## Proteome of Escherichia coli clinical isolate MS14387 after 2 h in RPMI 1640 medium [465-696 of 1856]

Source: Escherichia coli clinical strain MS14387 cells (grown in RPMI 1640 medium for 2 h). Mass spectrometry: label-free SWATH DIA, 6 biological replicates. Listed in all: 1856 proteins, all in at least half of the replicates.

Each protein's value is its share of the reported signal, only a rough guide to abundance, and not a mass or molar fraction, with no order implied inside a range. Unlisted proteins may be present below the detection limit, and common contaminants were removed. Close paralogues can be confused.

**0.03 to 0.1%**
araF; bglX; def; der; erpA; fdoG; garR; glgB; glnH; hcp; lpoA; manZ; mrp; nagA; pntA; rnb; sodA; speA; uvrA; ydjA.
yibN.

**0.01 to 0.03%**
aceA; aceB; add; adhP; alaC; apt; argG; aroB; aroG; aroK; atpC.
btuE; cadA; can; cbpA; cdd; chpB; chrR; cmk; coaBC; cpoB; cpxR.
cspA; cueO; cyoA; cysE; cysQ; cysS; dadA; damX; darP; dcd; dcp.
dhaM; dld; dnaJ; dxs; eco; elbB; erfK; fabA; fabZ; fadE; fecA.
frmA; frsA; fruB; ftsA; ftsY; fumA; fur; gabT; galE; galK; gdhA.
ghrB; glgC; glgP; glk; glnB; glpB; glpC; glsA1; gltD; glyQ; gor.
gpsA; gshA; gshB; guaC; hcr; hdeA; hemC; hemY; hisJ; hpt; hsdM.
hslO; hxpA; hyaA; hybC; hypB; ilvA; ilvE; infA; kdpE; kdsD; ldhA.
lepA; lldD; lolA; lpoB; mak; manC; map; mdtF; menB; metE; miaB.
mlaD; moeA; mpl; mprA; mrcB; mscS; msrA; mtlA; mtlD; mtnN; mug.
murA; murD; murE; nagE; ndk; nlpD; nrdB; nrfA; nuoE; nuoI; nusB.
obgE; ompC; ompW; oppD; oppF; panB; pdxB; pdxI; pdxJ; pepE; plsB.
ppk; prc; preA; proB; proC; proQ; pspA; pspE; ptsG; purE; pyrD.
pyrF; rapA; rbfA; ribC; ribD; rihA; rlpA; rodZ; rraB; rsmH; sdaA.
sdhD; secD; seqA; slt; slyA; srmB; stpA; sufC; suhB; thrA; thrC.
tldD; trmD; trpC; ubiE; ucpA; usg; ushA; uvrB; xthA; ybgI; ybiT.
yceH; ycfP; yciE; yciN; yciO; ycjY; ydcH; ydcL; ydiJ; yebF; yebV.
yeeZ; yejK; yfcZ; yfeX; yfgD; yfhM; yfiF; ygfK; yghU; ygiC; yhgF.
yhjG; yicC; yidC; yihD; yiiM; yjbR; yjdN; yjiV; ymdB; ynjE; ytfQ.
zapB; zapG.